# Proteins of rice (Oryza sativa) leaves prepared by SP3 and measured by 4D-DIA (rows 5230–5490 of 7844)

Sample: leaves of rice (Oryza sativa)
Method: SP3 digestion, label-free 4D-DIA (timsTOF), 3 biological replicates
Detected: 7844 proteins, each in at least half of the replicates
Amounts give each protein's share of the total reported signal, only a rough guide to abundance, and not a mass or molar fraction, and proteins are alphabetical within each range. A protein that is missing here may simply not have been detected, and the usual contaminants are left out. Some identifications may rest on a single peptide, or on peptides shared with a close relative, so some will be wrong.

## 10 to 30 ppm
gene	name
ABCG51	ABC transporter G family member 51
ARF25/ARF6	Auxin response factor 25
ARP6	Actin-related protein 6
BC1L4	COBRA-like protein 3
BGLU1	Beta-glucosidase 1
BGLU34	Beta-glucosidase 34
BGLU6	Beta-glucosidase 6
CBL2	Calcineurin B-like protein 2
CBT	Calmodulin-binding transcription activator CBT
CDKA-1	Cyclin-dependent kinase A-1
CESA6	Probable cellulose synthase A catalytic subunit 6 [UDP-forming]
Cht11	Chitinase 11
ENL1	SNF2 domain-containing protein ENL1
ENODL18	Early nodulin-like protein 18
ETR2	Ethylene receptor 2
FH16	Formin-like protein 16
G1L9	Protein G1-like9
GATA20	GATA transcription factor 20
GH3.7	Probable indole-3-acetic acid-amido synthetase GH3.7
GLU8	Endoglucanase 3
GRXS4	Monothiol glutaredoxin-S4, mitochondrial
GRXS7	Monothiol glutaredoxin-S7, chloroplastic
GT2	Probable glycosyltransferase 2
HCF101	Fe-S cluster assembly factor HCF101, chloroplastic
HPT2	Probable homogentisate phytyltransferase 2, chloroplastic
HSP18.0	18.0 kDa class II heat shock protein
ISPF	2-C-methyl-D-erythritol 2,4-cyclodiphosphate synthase, chloroplastic
KIN7D	Kinesin-like protein KIN-7D, chloroplastic
LOC_Os11g05290	Expressed protein
LOC_Os12g42150	Transducin family protein, putative, expressed
MAP70.1	Microtubule-associated protein 70-1
ndhB1/ndhB2	NAD(P)H-quinone oxidoreductase subunit 2 A, chloroplastic
OJ1077_E05.15-1	Fiber protein Fb15
OJ1111_B11.15	Receptor kinase
OJ1124_D06.11-1	Metallo-beta-lactamase-like
OJ1191_G08.29-1	Delta-12 oleate desaturase
OJ1534_E09.24-1	Os02g0778300 protein
OJ1595_D08.14-1	Queuine tRNA-ribosyltransferase catalytic subunit 1
OJ1595_D08.27-1	Os09g0470900 protein
Os01g0144340	Os01g0144340 protein
Os01g0155400	Os01g0155400 protein
Os01g0169500	Os01g0169500 protein
Os01g0180000	Leucine-rich repeat/extensin 1
Os01g0183600	Cytochrome P450
Os01g0215000	Os01g0215000 protein
Os01g0217500	4-methyl-5(B-hydroxyethyl)-thiazol monophosphate biosynthesis enzyme
Os01g0229200	Os01g0229200 protein
Os01g0256400	Dynein light chain
Os01g0351800	Iron/ascorbate-dependent oxidoreductase
Os01g0605100	BCS1 protein-like
Os01g0627400	Cytochrome P450-like
Os01g0683600	Os01g0683600 protein
Os01g0738600	Enthoprotin
Os01g0778700	Os01g0778700 protein
Os01g0831200	BAG domain containing protein-like
Os01g0847200	Probable mannose-1-phosphate guanylyltransferase 2
Os01g0872800	Os01g0872800 protein
Os01g0924933	Os01g0924933 protein
Os01g0929000	Os01g0929000 protein
Os01g0943800	Os01g0943800 protein
Os01g0959000	Os01g0959000 protein
Os01g0964000	NTGP1
Os02g0100300	Os02g0100300 protein
Os02g0115600	Os02g0115600 protein
Os02g0123200	Peroxisomal membrane protein PEX16
Os02g0125700	Os02g0125700 protein
Os02g0130100	glutaminase
Os02g0240100	Peroxidase
Os02g0313700	Os02g0313700 protein
Os02g0315400	Dentritic cell 2 protein<DC2 protein
Os02g0448000	DNA-binding protein AT-hook 2
Os02g0450000	Os02g0450000 protein
Os02g0564400	Os02g0564400 protein
Os02g0581300	ASC1-like protein 1
Os02g0586500	Small nuclear ribonucleoprotein Sm D1
Os02g0595800	Eukaryotic translation initiation factor
Os02g0662200	Os02g0662200 protein
Os02g0717600	Os02g0717600 protein
Os02g0758800	Blue copper protein
Os02g0782200	Os02g0782200 protein
Os02g0783000	Pectinesterase
Os03g0102100	Os03g0102100 protein
Os03g0157600	Os03g0157600 protein
Os03g0191000	Os03g0191000 protein
Os03g0205500	Os03g0205500 protein
Os03g0219200	Superoxide dismutase
Os03g0255200	Os03g0255200 protein
Os03g0292200	Os03g0292200 protein
Os03g0306900	Os03g0306900 protein
Os03g0370000	Protein-serine/threonine kinase
Os03g0679000	Os03g0679000 protein
Os03g0685000	Ferredoxin
Os03g0695500	Os03g0695500 protein
Os03g0696000	Os03g0696000 protein
Os03g0704100	Os03g0704100 protein
Os03g0707300	Os03g0707300 protein
Os03g0731050	Os03g0731050 protein
Os03g0755000	non-specific serine/threonine protein kinase
Os03g0808300	Os03g0808300 protein
Os03g0832200	Calreticulin
Os04g0276600	Os04g0276600 protein
Os04g0298600	Os04g0298600 protein
Os04g0520000	OSJNBa0019D11.5 protein
Os04g0525900	OSJNBa0038O10.10 protein
Os04g0624600	starch synthase
Os04g0688300	Peroxidase
Os04g0689500	Os04g0689500 protein
Os05g0148600	Na+/H+ antiporter
Os05g0209100	alpha-1,2-Mannosidase
Os05g0292800	Os05g0292800 protein
Os05g0383700	Os05g0383700 protein
Os05g0436900	S-acyltransferase
Os05g0440100	Os05g0440100 protein
Os05g0443800	Cell division protein FtsZ
Os05g0456300	Os05g0456300 protein
Os05g0475300	Os05g0475300 protein
Os05g0481100	Os05g0481100 protein
Os05g0509400	Os05g0509400 protein
Os05g0593800	non-specific serine/threonine protein kinase
Os06g0130800	Histone H1
Os06g0150100	Os06g0150100 protein
Os06g0162500	Anthocyanidin synthase
Os06g0297800	Os06g0297800 protein
Os06g0597900	Os06g0597900 protein
Os06g0602600	Os06g0602600 protein
Os06g0632700	Os06g0632700 protein
Os06g0641500	Os06g0641500 protein
Os06g0644500	S-acyltransferase
Os06g0683200	50S ribosomal protein L24, chloroplast
Os06g0704500	Os06g0704500 protein
Os06g0709000	Arogenate dehydrogenase isoform 2
Os06g0728600	Calcium-binding EF hand protein-like
Os07g0469100	Os07g0469100 protein
Os07g0502200	Protein DETOXIFICATION
Os07g0506000	Os07g0506000 protein
Os07g0534000	Os07g0534000 protein
Os07g0557500	Os07g0557500 protein
Os07g0566200	Probable protein phosphatase 2C 64
Os07g0618600	Os07g0618600 protein
Os07g0647700	Os07g0647700 protein
Os07g0663900	Os07g0663900 protein
Os08g0102700	Harpin-induced protein 1 family (HIN1)-like
Os08g0118000	AT-hook motif nuclear-localized protein
Os08g0139000	Os08g0139000 protein
Os08g0176800	Os08g0176800 protein
Os08g0200100	Acyl-[acyl-carrier-protein] desaturase 7, chloroplastic
Os08g0436000	Os08g0436000 protein
Os08g0485400	Os08g0485400 protein
Os08g0489100	Glycosyltransferase
Os08g0505900	Os08g0505900 protein
Os08g0547800	Os08g0547800 protein
Os08g0556000	YTH domain-containing family protein
Os08g0566900	Os08g0566900 protein
Os09g0120100	Os09g0120100 protein
Os09g0135400	Os09g0135400 protein
Os09g0298400	Os09g0298400 protein
Os09g0314300	Os09g0314300 protein
Os09g0372400	Os09g0372400 protein
Os09g0372800	non-specific serine/threonine protein kinase
Os09g0376800	Os09g0376800 protein
Os09g0408600	Dihydrolipoamide acetyltransferase component of pyruvate dehydrogenase complex
Os09g0450300	Os09g0450300 protein
Os09g0498100	Os09g0498100 protein
Os09g0505800	Uridine kinase
Os09g0530000	Os09g0530000 protein
Os09g0548300	Protein DETOXIFICATION
Os09g0565400	Os09g0565400 protein
Os10g0177200	Os10g0177200 protein
Os10g0394200	Os10g0394200 protein
Os10g0396300	Os10g0396300 protein
Os10g0492800	Os10g0492800 protein
Os10g0502000	Os10g0502000 protein
Os10g0502400	Glutamyl-tRNA reductase, chloroplastic
Os10g0518300	Os10g0518300 protein
Os10g0545500	Xyloglucan endotransglucosylase/hydrolase
Os10g0579100	Os10g0579100 protein
Os11g0199700	Os11g0199700 protein
Os11g0270000	Os11g0270000 protein
Os11g0305400	Os11g0305400 protein
Os11g0535600	Os11g0535600 protein
Os11g0620100	Os11g0620100 protein
Os11g0666200	Os11g0666200 protein
Os11g0689400	RNA helicase
Os12g0170600	Fucosyltransferase
Os12g0173333	Os12g0173333 protein
Os12g0438000/Os07g0545300	Probable histone H2A.7
Os12g0540800	Os12g0540800 protein
Os12g0616600	Os12g0616600 protein
OSJNBa0009K15.7	OSJNBa0009K15.7 protein
OSJNBa0010I09.10	Uncharacterized protein
OSJNBa0015J15.16	Lipid transfer protein
OSJNBa0057L21.29	Chorein N-terminal domain-containing protein
OSJNBa0065F09.14	Carboxypeptidase
OSJNBa0069D17.1	OSJNBa0069D17.1 protein
OSJNBb0006L01.10	OSJNBb0006L01.10 protein
OSJNBb0015K05.7	Os10g0508100 protein
OSJNBb0049A16.4	C-myc binding protein
OSJNBb0061I18.8	Uncharacterized protein
OsJ_00688	Fe2OG dioxygenase domain-containing protein
OsJ_00998	ribonuclease Z
OsJ_02378	Glycerophosphocholine acyltransferase 1
OsJ_02535	C3HC-type domain-containing protein
OsJ_02689	TGB12K interacting protein 3
OsJ_02876	NAB domain-containing protein
OsJ_04727	Uncharacterized protein
OsJ_07762	MSP domain-containing protein
OsJ_07784	Cationic amino acid transporter C-terminal domain-containing protein
OsJ_08759	N-alpha-acetyltransferase 35, NatC auxiliary subunit
OsJ_09153	Uncharacterized protein
OsJ_09403	Condensin complex subunit 1 C-terminal domain-containing protein
OsJ_09474	Photosynthetic NDH subunit of subcomplex B 2, chloroplastic
OsJ_09704	Uncharacterized protein
OsJ_09757	N-acetyltransferase domain-containing protein
OsJ_11122	Phospholipase D
OsJ_11374	Peroxidase
OsJ_11892	Uncharacterized protein
OsJ_12011	SEC7 domain-containing protein
OsJ_12479	Uncharacterized protein
OsJ_15366	Protein kinase domain-containing protein
OsJ_16314	N-acetyltransferase domain-containing protein
OsJ_16488	Protein pelota homolog
OsJ_16802	phosphoribosylformylglycinamidine synthase
OsJ_16963	Legume lectin domain-containing protein
OsJ_18430	Decapping nuclease
OsJ_20419	Glycosyltransferase
OsJ_20715	Defective in cullin neddylation protein
OsJ_21342	mitogen-activated protein kinase kinase
OsJ_21727	Uncharacterized protein
OsJ_21769	Transcriptional elongation regulator MINIYO
OsJ_21940	Uncharacterized protein
OsJ_24405	Uncharacterized protein
OsJ_25028	U3 small nucleolar RNA-associated protein 18 homolog
OsJ_25200	Protein kinase domain-containing protein
OsJ_25372	Mediator complex subunit Med12 domain-containing protein
OsJ_27133	Uncharacterized protein
OsJ_27321	Uncharacterized protein
OsJ_28885	26S proteasome non-ATPase regulatory subunit 2 homolog
OsJ_31239	C2 NT-type domain-containing protein
OsJ_31765	START domain-containing protein
OsJ_33887	O-fucosyltransferase family protein
OsJ_36319	non-specific serine/threonine protein kinase
P0410E01.34-1	Os01g0613900 protein
P0437H03.126	Guanine nucleotide-exchange protein GEP2
P0461B08.3	UDP-glucose:glycoprotein glucosyltransferase
P0534A03.127	Os07g0549800 protein
P0544B02.29-2	U2-associated SR140 protein
P0585G03.23	DegP2 protease
P0594D10.111	AHM1(AT hook-containing MAR binding protein1)-like protein
P0617A09.7-2	Mitochondrial aldehyde dehydrogenase ALDH2a
P0671F11.18	2-oxoglutarate-dependent oxygenase
P0680A03.20-1	Splicing factor Prp8
PRMT3	Probable protein arginine N-methyltransferase 3
rpl23-A	Large ribosomal subunit protein uL23cz/uL23cy
rps19	Small ribosomal subunit protein uS19m
RSZP21	Serine/arginine-rich splicing factor RSZ21
SKIPA	SNW/SKI-interacting protein A
SPT16	FACT complex subunit SPT16
SWI3C	SWI/SNF complex subunit SWI3C homolog
WNK5	Probable serine/threonine-protein kinase WNK5
XOAT1	Xylan O-acetyltransferase 1
ZIP6	Zinc transporter 6